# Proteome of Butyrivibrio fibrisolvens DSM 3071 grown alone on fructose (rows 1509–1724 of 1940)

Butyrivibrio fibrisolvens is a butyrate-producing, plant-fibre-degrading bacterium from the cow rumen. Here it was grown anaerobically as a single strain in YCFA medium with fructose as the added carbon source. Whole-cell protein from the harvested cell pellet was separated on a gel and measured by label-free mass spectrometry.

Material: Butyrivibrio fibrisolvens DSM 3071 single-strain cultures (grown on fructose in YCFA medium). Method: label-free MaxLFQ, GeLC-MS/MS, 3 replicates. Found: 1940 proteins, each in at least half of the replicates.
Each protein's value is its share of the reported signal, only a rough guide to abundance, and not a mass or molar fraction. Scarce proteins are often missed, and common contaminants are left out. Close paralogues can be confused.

| rank | gene or accession | protein | amount (ppm) | seen in |
| --- | --- | --- | --- | --- |
| 1509 | SHH83911.1 | Glycerophosphoryl diester phosphodiesterase | 30 | 3/3 |
| 1510 | SHH90867.1 | hypothetical protein SAMN02745229_01167 | 29 | 3/3 |
| 1511 | SHI81720.1 | hypothetical protein SAMN02745229_03677 | 29 | 3/3 |
| 1512 | SHI27417.1 | AAA ATPase domain-containing protein | 29 | 3/3 |
| 1513 | SHI15326.1 | chemotaxis protein CheD | 29 | 3/3 |
| 1514 | SHJ05297.1 | Putative cell wall binding repeat-containing protein | 29 | 3/3 |
| 1515 | SHI42803.1 | GTPase, G3E family | 29 | 3/3 |
| 1516 | SHI15495.1 | flagellar FliL protein | 29 | 3/3 |
| 1517 | SHI25381.1 | release factor glutamine methyltransferase | 29 | 2/3 |
| 1518 | SHI02793.1 | hypothetical protein SAMN02745229_01299 | 29 | 3/3 |
| 1519 | SHI05111.1 | hypothetical protein SAMN02745229_01422 | 29 | 3/3 |
| 1520 | SHI16819.1 | hypothetical protein SAMN02745229_01789 | 29 | 3/3 |
| 1521 | SHI11286.1 | hypothetical protein SAMN02745229_01479 | 29 | 2/3 |
| 1522 | SHI03380.1 | asparagine synthase (glutamine-hydrolysing) | 29 | 3/3 |
| 1523 | SHI39250.1 | GntR family transcriptional regulator | 28 | 3/3 |
| 1524 | SHI11699.1 | LPXTG-motif cell wall anchor domain-containing protein | 28 | 3/3 |
| 1525 | SHI90257.1 | 16S rRNA (cytosine967-C5)-methyltransferase | 28 | 2/3 |
| 1526 | SHI78240.1 | hypothetical protein SAMN02745229_03617 | 28 | 3/3 |
| 1527 | SHH02590.1 | SPFH domain / Band 7 family protein | 28 | 3/3 |
| 1528 | SHH88825.1 | rod shape-determining protein MreC | 28 | 3/3 |
| 1529 | SHI47527.1 | Heavy-metal-associated domain-containing protein | 28 | 3/3 |
| 1530 | SHI29865.1 | protein of unknown function | 28 | 3/3 |
| 1531 | SHH47427.1 | Predicted nucleotidyltransferase | 27 | 3/3 |
| 1532 | SHH04221.1 | hypothetical protein SAMN02745229_00070 | 27 | 3/3 |
| 1533 | SHJ11556.1 | HTH-type transcriptional regulator / antitoxin HigA | 27 | 3/3 |
| 1534 | SHI18231.1 | molecular chaperone HscC | 27 | 2/3 |
| 1535 | SHI51905.1 | Lysophospholipase L1 | 27 | 3/3 |
| 1536 | SHI28308.1 | Glycosyltransferase, GT2 family | 27 | 3/3 |
| 1537 | SHH83003.1 | Cysteine-rich secretory protein family protein | 27 | 3/3 |
| 1538 | SHH05355.1 | hypothetical protein SAMN02745229_00099 | 27 | 3/3 |
| 1539 | SHI15118.1 | CoA-substrate-specific enzyme activase, putative | 27 | 3/3 |
| 1540 | SHH03364.1 | hypothetical protein SAMN02745229_00047 | 27 | 2/3 |
| 1541 | SHI97927.1 | protein of unknown function | 27 | 3/3 |
| 1542 | SHI22993.1 |  | 27 | 3/3 |
| 1543 | SHI83075.1 | hypothetical protein SAMN02745229_03708 | 27 | 2/3 |
| 1544 | SHH90846.1 | Cytidine and deoxycytidylate deaminase zinc-binding region | 27 | 2/3 |
| 1545 | SHH11584.1 | hypothetical protein SAMN02745229_00267 | 27 | 3/3 |
| 1546 | SHH68683.1 | tRNA (cytidine/uridine-2'-O-)-methyltransferase | 26 | 3/3 |
| 1547 | SHI52717.1 | phosphate:Na+ symporter | 26 | 3/3 |
| 1548 | SHH40738.1 | hypothetical protein SAMN02745229_00363 | 26 | 3/3 |
| 1549 | SHI17447.1 | flagellar hook-associated protein 2 | 26 | 3/3 |
| 1550 | SHJ13847.1 | hypothetical protein SAMN02745229_04142, partial | 26 | 3/3 |
| 1551 | SHI94671.1 | Glycosyltransferase involved in cell wall bisynthesis | 26 | 3/3 |
| 1552 | SHI17233.1 | 3-hydroxyacyl-[acyl-carrier-protein] dehydratase | 26 | 3/3 |
| 1553 | SHI03273.1 | Glycosyltransferase involved in cell wall bisynthesis | 26 | 2/3 |
| 1554 | SHI23184.1 | 23S rRNA pseudouridine955/2504/2580 synthase | 26 | 3/3 |
| 1555 | SHH83994.1 | histidine triad (HIT) family protein | 26 | 3/3 |
| 1556 | SHH12262.1 | Glycosyl hydrolases family 2 | 26 | 3/3 |
| 1557 | SHI11242.1 | hypothetical protein SAMN02745229_01476 | 26 | 3/3 |
| 1558 | SHI36018.1 | hypothetical protein SAMN02745229_02967 | 26 | 2/3 |
| 1559 | SHI18751.1 | alpha-galactosidase | 26 | 3/3 |
| 1560 | SHH11758.1 | Response regulator receiver domain-containing protein | 26 | 3/3 |
| 1561 | SHH87959.1 | ribonuclease HI | 26 | 3/3 |
| 1562 | SHJ06220.1 | Murein DD-endopeptidase MepM and murein hydrolase activator NlpD, contain LysM domain | 26 | 3/3 |
| 1563 | SHI25087.1 | hypothetical protein SAMN02745229_02395 | 26 | 2/3 |
| 1564 | SHI27311.1 | AraC family transcriptional regulator | 26 | 3/3 |
| 1565 | SHI67130.1 | DNA-binding transcriptional regulator, PadR family | 26 | 3/3 |
| 1566 | SHI32278.1 | hypothetical protein SAMN02745229_02902 | 25 | 3/3 |
| 1567 | SHI17637.1 | NADH-FMN oxidoreductase RutF, flavin reductase (DIM6/NTAB) family | 25 | 3/3 |
| 1568 | SHI04700.1 | zinc-ribbon domain-containing protein | 25 | 3/3 |
| 1569 | SHH85640.1 | acyl-CoA thioester hydrolase | 25 | 3/3 |
| 1570 | SHI21864.1 | hypothetical protein SAMN02745229_02115 | 25 | 2/3 |
| 1571 | SHI77838.1 | hypothetical protein SAMN02745229_03605 | 25 | 3/3 |
| 1572 | SHI90422.1 | ribosome biogenesis GTPase | 25 | 2/3 |
| 1573 | SHH11109.1 | Peptidase family S51 | 25 | 2/3 |
| 1574 | SHH04259.1 | hypothetical protein SAMN02745229_00071 | 25 | 3/3 |
| 1575 | SHI52220.1 | lipid kinase, YegS/Rv2252/BmrU family | 25 | 2/3 |
| 1576 | SHH68989.1 | ribose transport system substrate-binding protein | 25 | 2/3 |
| 1577 | SHJ10780.1 | hypothetical protein SAMN02745229_04107 | 24 | 3/3 |
| 1578 | SHI24570.1 | Transcriptional regulator, AbiEi antitoxin, Type IV TA system | 24 | 2/3 |
| 1579 | SHI24442.1 | S-adenosylmethionine:tRNA ribosyltransferase-isomerase | 24 | 2/3 |
| 1580 | SHH52423.1 | hypothetical protein SAMN02745229_00581 | 24 | 3/3 |
| 1581 | SHH12792.1 | oligopeptide transport system permease protein | 24 | 3/3 |
| 1582 | SHH13350.1 | zinc-ribbon domain-containing protein | 24 | 3/3 |
| 1583 | SHH92903.1 | hypothetical protein SAMN02745229_01199 | 24 | 3/3 |
| 1584 | SHH84140.1 | DNA-binding transcriptional regulator, MarR family | 24 | 3/3 |
| 1585 | SHI11432.1 | multiple sugar transport system substrate-binding protein | 24 | 2/3 |
| 1586 | SHH46418.1 | rhamnulokinase | 24 | 3/3 |
| 1587 | SHI22061.1 | hypothetical protein SAMN02745229_02139 | 24 | 3/3 |
| 1588 | SHI18212.1 | extracellular solute-binding protein, family 3 | 24 | 2/3 |
| 1589 | SHI80977.1 | hypothetical protein SAMN02745229_03674, partial | 24 | 3/3 |
| 1590 | SHH44285.1 | Protein N-acetyltransferase, RimJ/RimL family | 23 | 3/3 |
| 1591 | SHH89128.1 | LemA protein | 23 | 3/3 |
| 1592 | SHI26280.1 | hypothetical protein SAMN02745229_02550 | 23 | 3/3 |
| 1593 | SHH02321.1 | hypothetical protein SAMN02745229_00020 | 23 | 3/3 |
| 1594 | SHI97392.1 | hypothetical protein SAMN02745229_03921, partial | 23 | 3/3 |
| 1595 | SHI29681.1 | beta-glucosidase | 23 | 3/3 |
| 1596 | SHI24470.1 | acyl-CoA thioesterase | 23 | 3/3 |
| 1597 | SHH93594.1 | Predicted acetyltransferase | 23 | 3/3 |
| 1598 | SHH88871.1 | penicillin-binding protein 2 | 23 | 3/3 |
| 1599 | SHI27422.1 | protein-tyrosine phosphatase | 23 | 3/3 |
| 1600 | SHI29316.1 | PEGA domain-containing protein | 22 | 3/3 |
| 1601 | SHH47884.1 | Glycosyl hydrolases family 25 | 22 | 2/3 |
| 1602 | SHH42705.1 | cell division protein FtsA | 22 | 3/3 |
| 1603 | SHI35703.1 | multiple sugar transport system permease protein | 22 | 2/3 |
| 1604 | SHI17454.1 | flagellar protein FlaG | 22 | 3/3 |
| 1605 | SHI27683.1 | hypothetical protein SAMN02745229_02662 | 22 | 3/3 |
| 1606 | SHI03160.1 | Glycosyltransferase involved in cell wall bisynthesis | 22 | 3/3 |
| 1607 | SHH41222.1 | type VII secretion protein EssC, C-terminal domain-containing protein | 22 | 3/3 |
| 1608 | SHH89979.1 | Peptidase family M48 | 22 | 2/3 |
| 1609 | SHH70332.1 | DNA-binding transcriptional regulator, XRE-family HTH domain | 22 | 2/3 |
| 1610 | SHI25252.1 | Uncharacterized membrane-anchored protein YitT, contains DUF161 and DUF2179 domains | 22 | 3/3 |
| 1611 | SHI77873.1 | F-type H+-transporting ATPase subunit epsilon | 22 | 3/3 |
| 1612 | SHI04475.1 | hypothetical protein SAMN02745229_01385 | 22 | 3/3 |
| 1613 | SHI92260.1 | chorismate mutase | 22 | 3/3 |
| 1614 | SHJ06799.1 | hypothetical protein SAMN02745229_04052 | 21 | 3/3 |
| 1615 | SHI26341.1 | hypothetical protein SAMN02745229_02558, partial | 21 | 3/3 |
| 1616 | SHI66482.1 | hypothetical protein SAMN02745229_03428 | 21 | 2/3 |
| 1617 | SHI35334.1 | arabinogalactan oligomer / maltooligosaccharide transport system substrate-binding protein | 21 | 3/3 |
| 1618 | SHH11221.1 | putative acetyltransferase | 21 | 2/3 |
| 1619 | SHI03920.1 | hypothetical protein SAMN02745229_01358 | 21 | 3/3 |
| 1620 | SHJ10721.1 | Transcriptional regulator, contains XRE-family HTH domain | 21 | 3/3 |
| 1621 | SHI22417.1 | transcriptional regulator, TetR family | 21 | 3/3 |
| 1622 | SHI45841.1 | hypothetical protein SAMN02745229_03113 | 21 | 3/3 |
| 1623 | SHH46275.1 | Predicted hydrolase, HD superfamily | 21 | 3/3 |
| 1624 | SHJ04616.1 | hypothetical protein SAMN02745229_04022 | 21 | 2/3 |
| 1625 | SHI13797.1 | Methyltransferase domain-containing protein | 21 | 3/3 |
| 1626 | SHI04456.1 | hypothetical protein SAMN02745229_01384 | 21 | 3/3 |
| 1627 | SHH89588.1 | EAL domain, c-di-GMP-specific phosphodiesterase class I (or its enzymatically inactive variant) | 21 | 2/3 |
| 1628 | SHI22539.1 | Pimeloyl-ACP methyl ester carboxylesterase | 21 | 2/3 |
| 1629 | SHI26138.1 | uncharacterized protein TIGR03905 | 21 | 3/3 |
| 1630 | SHH83731.1 | hypothetical protein SAMN02745229_00947 | 21 | 2/3 |
| 1631 | SHI20397.1 | phosphocarrier protein | 21 | 3/3 |
| 1632 | SHH54455.1 | zinc-ribbon domain-containing protein | 20 | 3/3 |
| 1633 | SHH92506.1 | hypothetical protein SAMN02745229_01180 | 20 | 3/3 |
| 1634 | SHH54242.1 | stage V sporulation protein D (sporulation-specific penicillin-binding protein) | 20 | 3/3 |
| 1635 | SHH94811.1 | PilZ domain-containing protein | 20 | 3/3 |
| 1636 | SHI32531.1 | Glycosyl transferase family 2 | 20 | 3/3 |
| 1637 | SHI10909.1 | Protein N-acetyltransferase, RimJ/RimL family | 20 | 3/3 |
| 1638 | SHI25559.1 | 23S rRNA (uracil1939-C5)-methyltransferase | 20 | 2/3 |
| 1639 | SHI66146.1 | N-carbamoylputrescine amidase | 20 | 3/3 |
| 1640 | SHI03593.1 | Glycosyltransferase involved in cell wall bisynthesis | 20 | 3/3 |
| 1641 | SHI78826.1 | Acetyltransferase (GNAT) domain-containing protein | 20 | 3/3 |
| 1642 | SHI56912.1 | zinc-ribbon domain-containing protein | 20 | 3/3 |
| 1643 | SHH12410.1 | putative aldouronate transport system permease protein | 20 | 3/3 |
| 1644 | SHH40799.1 | hypothetical protein SAMN02745229_00365 | 20 | 2/3 |
| 1645 | SHH90255.1 | EAL domain, c-di-GMP-specific phosphodiesterase class I (or its enzymatically inactive variant) | 20 | 3/3 |
| 1646 | SHH13240.1 | hypothetical protein SAMN02745229_00315 | 19 | 3/3 |
| 1647 | SHH94127.1 | transcription termination factor Rho | 19 | 2/3 |
| 1648 | SHI75778.1 | D-alanyl-D-alanine dipeptidase | 19 | 3/3 |
| 1649 | SHI26256.1 | hypothetical protein SAMN02745229_02546 | 19 | 3/3 |
| 1650 | SHI43266.1 | Polygalacturonase | 19 | 3/3 |
| 1651 | SHI15204.1 | cation-transporting ATPase E | 19 | 3/3 |
| 1652 | SHI78942.1 | Sel1 repeat-containing protein | 19 | 3/3 |
| 1653 | SHI22243.1 | hypothetical protein SAMN02745229_02162 | 19 | 3/3 |
| 1654 | SHI20643.1 | Protein of unknown function | 19 | 3/3 |
| 1655 | SHI25975.1 | TatD DNase family protein | 19 | 2/3 |
| 1656 | SHI17118.1 | CMP-N,N'-diacetyllegionaminic acid synthase | 19 | 2/3 |
| 1657 | SHH70651.1 | hypothetical protein SAMN02745229_00885 | 19 | 3/3 |
| 1658 | SHI11783.1 | DNA primase | 19 | 3/3 |
| 1659 | SHI46821.1 | DNA repair protein RadA/Sms | 19 | 2/3 |
| 1660 | SHH84083.1 | DNA polymerase type B | 19 | 2/3 |
| 1661 | SHI62289.1 | Ribosomal protein S18 acetylase RimI | 19 | 2/3 |
| 1662 | SHI31892.1 | Glycosyltransferase involved in cell wall bisynthesis | 19 | 2/3 |
| 1663 | SHH70364.1 | hypothetical protein SAMN02745229_00875 | 19 | 3/3 |
| 1664 | SHI61943.1 | xylulokinase | 19 | 2/3 |
| 1665 | SHI47562.1 | Cd2+/Zn2+-exporting ATPase | 19 | 3/3 |
| 1666 | SHH03549.1 | 23S rRNA (pseudouridine1915-N3)-methyltransferase | 19 | 3/3 |
| 1667 | SHH56771.1 | two component transcriptional regulator, LytTR family | 19 | 3/3 |
| 1668 | SHI23280.1 | diguanylate cyclase (GGDEF) domain-containing protein | 19 | 2/3 |
| 1669 | SHI27347.1 | acyl-CoA thioester hydrolase | 19 | 3/3 |
| 1670 | SHI69826.1 | Right handed beta helix region | 18 | 2/3 |
| 1671 | SHI86263.1 | hypothetical protein SAMN02745229_03744 | 18 | 3/3 |
| 1672 | SHI38040.1 | hypothetical protein SAMN02745229_02987 | 18 | 2/3 |
| 1673 | SHI24015.1 | glycogen operon protein | 18 | 3/3 |
| 1674 | SHI15487.1 | flagellar motor switch protein FliM | 18 | 2/3 |
| 1675 | SHI67028.1 | transcriptional regulator, TetR family | 18 | 3/3 |
| 1676 | SHI24541.1 | LytTr DNA-binding domain-containing protein | 18 | 3/3 |
| 1677 | SHH55648.1 | beta-glucosidase | 18 | 3/3 |
| 1678 | SHI28525.1 | FlgN protein | 18 | 3/3 |
| 1679 | SHH11909.1 | ABC-2 type transport system ATP-binding protein | 18 | 3/3 |
| 1680 | SHH66839.1 | Beta-xylosidase | 18 | 2/3 |
| 1681 | SHI56557.1 | tRNA uridine 5-carboxymethylaminomethyl modification enzyme | 18 | 3/3 |
| 1682 | SHI43775.1 | 1-acyl-sn-glycerol-3-phosphate acyltransferase | 18 | 2/3 |
| 1683 | SHJ01245.1 | O-acetylhomoserine (thiol)-lyase | 18 | 2/3 |
| 1684 | SHH58597.1 | streptomycin 3-adenylyltransferase | 18 | 2/3 |
| 1685 | SHI25366.1 | large subunit ribosomal protein L31 | 17 | 2/3 |
| 1686 | SHI21818.1 | hypothetical protein SAMN02745229_02108 | 17 | 2/3 |
| 1687 | SHI10706.1 | transcriptional regulator, TetR family | 17 | 3/3 |
| 1688 | SHH41659.1 | NitT/TauT family transport system ATP-binding protein | 17 | 3/3 |
| 1689 | SHI23039.1 | peptidoglycan glycosyltransferase | 17 | 2/3 |
| 1690 | SHI49673.1 | RNA-binding protein YlmH, contains S4-like domain | 17 | 3/3 |
| 1691 | SHI44143.1 | hypothetical protein SAMN02745229_03100 | 17 | 3/3 |
| 1692 | SHH44513.1 | hypothetical protein SAMN02745229_00461 | 17 | 2/3 |
| 1693 | SHI91766.1 | LytTr DNA-binding domain-containing protein | 17 | 3/3 |
| 1694 | SHI38442.1 | LacI family transcriptional regulator | 17 | 2/3 |
| 1695 | SHH12516.1 | ribonuclease R | 17 | 3/3 |
| 1696 | SHI22045.1 | PAS domain S-box-containing protein/diguanylate cyclase (GGDEF) domain-containing protein | 17 | 2/3 |
| 1697 | SHI55288.1 | Trypsin-like peptidase domain-containing protein | 17 | 2/3 |
| 1698 | SHI78863.1 | Acetyltransferase (GNAT) family protein | 17 | 3/3 |
| 1699 | SHH55764.1 | two component transcriptional regulator, LytTR family | 17 | 2/3 |
| 1700 | SHH69652.1 | AraC-type DNA-binding protein | 17 | 2/3 |
| 1701 | SHH88938.1 | D-alanyl-D-alanine carboxypeptidase | 17 | 2/3 |
| 1702 | SHI22226.1 | arabinogalactan oligomer / maltooligosaccharide transport system substrate-binding protein | 16 | 2/3 |
| 1703 | SHI11811.1 | Lysophospholipase L1 | 16 | 2/3 |
| 1704 | SHI42715.1 | DNA-binding response regulator, OmpR family, contains REC and winged-helix (wHTH) domain | 16 | 2/3 |
| 1705 | SHH93668.1 | conserved hypothetical protein (putative transposase or invertase) | 16 | 3/3 |
| 1706 | SHI22517.1 | hypothetical protein SAMN02745229_02196 | 16 | 3/3 |
| 1707 | SHH58437.1 | Uncharacterized protein YhfF | 16 | 2/3 |
| 1708 | SHI27819.1 | ATP-dependent helicase/nuclease subunit B | 16 | 3/3 |
| 1709 | SHH53735.1 | hypothetical protein SAMN02745229_00613 | 16 | 3/3 |
| 1710 | SHI23001.1 | Protein of unknown function | 16 | 3/3 |
| 1711 | SHH14696.1 | DNA-binding transcriptional regulator, MarR family | 16 | 3/3 |
| 1712 | SHI22129.1 | precorrin-4/cobalt-precorrin-4 C11-methyltransferase | 16 | 2/3 |
| 1713 | SHI80270.1 | D-alanyl-D-alanine carboxypeptidase | 16 | 2/3 |
| 1714 | SHI17762.1 | hypothetical protein SAMN02745229_01886 | 16 | 3/3 |
| 1715 | SHH52500.1 | ATP-binding cassette, subfamily B | 16 | 3/3 |
| 1716 | SHI27246.1 | 8-oxo-dGTP pyrophosphatase MutT, NUDIX family | 16 | 3/3 |
| 1717 | SHI36247.1 | DNA polymerase-3 subunit alpha | 15 | 3/3 |
| 1718 | SHI23413.1 | hypothetical protein SAMN02745229_02284 | 15 | 2/3 |
| 1719 | SHI27292.1 | GntR family transcriptional regulator | 15 | 3/3 |
| 1720 | SHI25396.1 | hypothetical protein SAMN02745229_02441 | 15 | 3/3 |
| 1721 | SHH07077.1 | transcriptional regulator, HxlR family | 15 | 3/3 |
| 1722 | SHI33250.1 | FAD dependent oxidoreductase | 15 | 2/3 |
| 1723 | SHI25514.1 | DNA polymerase III, delta subunit | 15 | 2/3 |
| 1724 | SHI95015.1 | hypothetical protein SAMN02745229_03883 | 15 | 3/3 |